Candida albicans Cytochrome c oxidase subunit 1 (COX1)

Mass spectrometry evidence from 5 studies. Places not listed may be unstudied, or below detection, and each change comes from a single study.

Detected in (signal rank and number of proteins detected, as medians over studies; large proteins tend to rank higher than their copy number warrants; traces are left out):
bone marrow-derived macrophages (Mus musculus with Candida albicans)  rank 1600 of 9300 (1 study)
cultured cells  rank 1300 of 3600 (3 studies, 94 to 1400)

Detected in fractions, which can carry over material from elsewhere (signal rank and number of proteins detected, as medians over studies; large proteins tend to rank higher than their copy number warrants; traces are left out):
cultured cells, mitochondria  rank 490 of 2000 (1 study)